PF3D7_1232500 CG2-related protein, putative in Plasmodium falciparum [A0A144A1B9]

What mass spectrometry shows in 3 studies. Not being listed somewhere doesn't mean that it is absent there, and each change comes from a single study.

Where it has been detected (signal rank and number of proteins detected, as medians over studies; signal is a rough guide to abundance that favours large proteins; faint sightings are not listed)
- asexual blood stage (Plasmodium falciparum with Homo sapiens) | #1400 of 5900 (1 study)
- gametocytes | #3200 of 4700 (1 study)

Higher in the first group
- rapamycin-induced RBX1 knockout vs DMSO, harvested at 44 h, in asexual blood-stage Plasmodium falciparum 3D7 RBX1-HA DiCre parasites: 1.5x (n=5)